# Proteins of an organelle-enriched fraction from thirteen-lined ground squirrel heart across the hibernation season

Hibernating thirteen-lined ground squirrels keep the heart working through months of torpor at a body temperature of about 5-7 °C, punctuated by periodic rewarming. Hearts were taken at five seasonal time points spanning autumn activity, torpor, interbout arousal and spring activity, and pooled here. Membrane organelles were enriched by differential centrifugation with a 0.6 M KCl step that removes much of the contractile apparatus, and the proteins were measured by label-free LC-MS/MS.

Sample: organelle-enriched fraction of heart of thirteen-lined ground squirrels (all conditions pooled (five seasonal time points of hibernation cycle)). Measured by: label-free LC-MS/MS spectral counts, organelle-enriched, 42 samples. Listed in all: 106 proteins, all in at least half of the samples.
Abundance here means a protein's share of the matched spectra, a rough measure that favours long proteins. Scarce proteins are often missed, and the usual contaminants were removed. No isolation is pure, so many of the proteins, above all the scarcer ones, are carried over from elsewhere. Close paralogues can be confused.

gene_name	name	amount (ppm)	seen_in
ATP2A2	Calcium-transporting ATPase	94000	42/42
ATP5F1A	ATP synthase subunit alpha	45000	42/42
Atp5f1b	ATP synthase subunit beta	40000	42/42
NNT	proton-translocating NAD(P)(+) transhydrogenase	37000	42/42
HADHA	enoyl-CoA hydratase	28000	41/42
ATP1A1	Sodium/potassium-transporting ATPase subunit alpha	28000	39/42
SLC25A4	ADP/ATP translocase	25000	42/42
Ldhb	L-lactate dehydrogenase	24000	40/42
VDAC1	Voltage dependent anion channel 1	21000	42/42
UQCRC1	Cytochrome b-c1 complex subunit 1, mitochondrial	21000	41/42
MDH1	Malate dehydrogenase	19000	41/42
CKM	creatine kinase	18000	40/42
UQCRC2	Cytochrome b-c1 complex subunit 2, mitochondrial	18000	37/42
MDH2	Malate dehydrogenase	17000	41/42
ACTA2	Actin alpha 2, smooth muscle	16000	42/42
Srl	Sarcalumenin	15000	40/42
HADHB	Hydroxyacyl-CoA dehydrogenase trifunctional multienzyme complex subunit beta	14000	41/42
ACO2	Aconitate hydratase, mitochondrial	14000	39/42
FABP3	Fatty acid-binding protein, heart	14000	42/42
VDAC2	Voltage dependent anion channel 2	14000	42/42
SDHA	Succinate dehydrogenase [ubiquinone] flavoprotein subunit, mitochondrial	13000	38/42
NDUFS1	NADH-ubiquinone oxidoreductase 75 kDa subunit, mitochondrial	13000	37/42
LOC101965209	Cytochrome c oxidase subunit 5B, mitochondrial	13000	41/42
PKM	Pyruvate kinase	12000	36/42
ATP5PO	ATP synthase subunit O, mitochondrial	12000	41/42
CKMT2	creatine kinase	11000	40/42
IDH2	Isocitrate dehydrogenase	11000	42/42
ACSL1	Long-chain-fatty-acid--CoA ligase	10000	39/42
Atp5pb	ATP synthase subunit b	10000	41/42
SLC25A3	Phosphate carrier protein, mitochondrial	9700	41/42
TPI1	Triosephosphate isomerase	9700	35/42
COX4I1	Cytochrome c oxidase subunit 4	9500	41/42
NDUFS3	NADH dehydrogenase [ubiquinone] iron-sulfur protein 3, mitochondrial	8800	37/42
NDUFA4	NDUFA4 mitochondrial complex associated	8800	40/42
DLAT	Acetyltransferase component of pyruvate dehydrogenase complex	8600	36/42
Atp5f1c	ATP synthase F1 subunit gamma	8600	40/42
Gapdh	Glyceraldehyde-3-phosphate dehydrogenase	8500	40/42
ENO3	phosphopyruvate hydratase	8400	29/42
MB	Myoglobin	8100	38/42
COII	Cytochrome c oxidase subunit 2	7800	42/42
PGK1	Phosphoglycerate kinase	7600	39/42
LOC101972214	Cytochrome c oxidase subunit	7300	41/42
ATP5PD	ATP synthase subunit d, mitochondrial	7100	33/42
SLC25A12	Solute carrier family 25 member 12	6300	35/42
SLC8A1	Sodium/calcium exchanger 1	6100	37/42
NDUFV2	NADH dehydrogenase [ubiquinone] flavoprotein 2, mitochondrial	5400	30/42
COX5A	Cytochrome c oxidase subunit 5A, mitochondrial	5300	40/42
CPT1B	carnitine O-palmitoyltransferase	5100	36/42
NDUFA9	NADH:ubiquinone oxidoreductase subunit A9	5000	31/42
PRDX1	Peroxiredoxin-1	4800	30/42
NCEH1	Neutral cholesterol ester hydrolase 1	4700	32/42
Prdx2	Peroxiredoxin 2	4500	34/42
TF	Serotransferrin	4400	28/42
LOC101959727	Cytochrome b-c1 complex subunit Rieske, mitochondrial	4400	33/42
NDUFA8	NADH dehydrogenase [ubiquinone] 1 alpha subcomplex subunit 8	4300	31/42
CYC1	Cytochrome c1, heme protein, mitochondrial	3800	35/42
SLC4A1	Anion exchange protein	3800	37/42
GOT1	Aspartate aminotransferase	3800	31/42
PYGB	Alpha-1,4 glucan phosphorylase	3600	24/42
SDHB	Succinate dehydrogenase [ubiquinone] iron-sulfur subunit, mitochondrial	3600	38/42
ATP1B1	Sodium/potassium-transporting ATPase subunit beta	3500	31/42
DLST	Dihydrolipoyllysine-residue succinyltransferase component of 2-oxoglutarate dehydrogenase complex, mitochondrial	3300	32/42
YWHAE	Tyrosine 3-monooxygenase/tryptophan 5-monooxygenase activation protein epsilon	3300	30/42
COX6C	Cytochrome c oxidase subunit 6C	3300	34/42
Atp5mg	ATP synthase subunit	3300	30/42
HSPA8	Heat shock protein family A (Hsp70) member 8	3300	32/42
ATP5F1D	ATP synthase F1 subunit delta	3200	35/42
CASQ2	Calsequestrin	3200	25/42
ALDOA	Fructose-bisphosphate aldolase	3100	27/42
FBN1	Fibrillin 1	3100	26/42
IMMT	MICOS complex subunit MIC60	3000	28/42
NDUFA6	NADH dehydrogenase [ubiquinone] 1 alpha subcomplex subunit 6	3000	31/42
ETFDH	Electron transfer flavoprotein-ubiquinone oxidoreductase	2900	27/42
NDUFS6	NADH dehydrogenase [ubiquinone] iron-sulfur protein 6, mitochondrial	2900	30/42
PDHB	Pyruvate dehydrogenase E1 component subunit beta	2900	29/42
ATP5ME	ATP synthase subunit e, mitochondrial	2800	29/42
UQCRQ	Cytochrome b-c1 complex subunit 8	2700	34/42
NDUFV1	NADH dehydrogenase [ubiquinone] flavoprotein 1, mitochondrial	2700	27/42
ETFB	Electron transfer flavoprotein subunit beta	2700	26/42
ACAA2	Acetyl-CoA acyltransferase 2	2500	28/42
ETFA	Electron transfer flavoprotein subunit alpha	2200	28/42
ATP8	ATP synthase protein 8	2200	34/42
ACAT1	Acetyl-CoA acetyltransferase 1	2200	22/42
NDUFA10	NADH dehydrogenase [ubiquinone] 1 alpha subcomplex subunit 10, mitochondrial	2200	23/42
Ndufb4	NADH dehydrogenase [ubiquinone] 1 beta subcomplex subunit 4	2100	30/42
VDAC3	Voltage dependent anion channel 3	2100	28/42
Atp5pf	ATP synthase-coupling factor 6, mitochondrial	2000	28/42
AK1	Adenylate kinase isoenzyme 1	1900	26/42
A0A287CWI2	Cytochrome c domain-containing protein	1900	26/42
Phb	Prohibitin	1900	25/42
PRDX5	Peroxiredoxin-5	1800	29/42
LOC101970177	Tubulin alpha chain	1800	21/42
ACADVL	Acyl-CoA dehydrogenase very long chain	1800	25/42
CS	Citrate synthase	1700	24/42
CRYAB	Alpha-crystallin B chain	1700	21/42
Pebp1	Phosphatidylethanolamine binding protein 1	1700	24/42
Ppia	Peptidyl-prolyl cis-trans isomerase	1700	21/42
HSPA5	Endoplasmic reticulum chaperone BiP	1600	23/42
NDUFA7	NADH dehydrogenase [ubiquinone] 1 alpha subcomplex subunit 7	1600	23/42
PDIA3	Protein disulfide-isomerase	1600	24/42
NDUFA5	NADH dehydrogenase [ubiquinone] 1 alpha subcomplex subunit 5	1500	26/42
CD36	CD36 molecule	1400	22/42
COX7A1	Cytochrome c oxidase subunit 7A1, mitochondrial	1300	24/42
Actg1	Actin gamma 1	1200	22/42
BSG	Basigin (Ok blood group)	1200	22/42
ATP5MF	ATP synthase subunit f, mitochondrial	1100	21/42

The cardiac calcium pump ATP2A2 (SERCA2) is the most prominent protein. Most of the other leading rows are mitochondrial: ATP synthase, nicotinamide nucleotide transhydrogenase, respiratory-chain complexes and beta-oxidation enzymes. Sarcolemmal transporters such as the sodium/potassium pump ATP1A1 and the sodium/calcium exchanger SLC8A1 appear as well, along with the heart-type lactate dehydrogenase LDHB. Values are each protein's share of spectra in the fraction, not absolute amounts.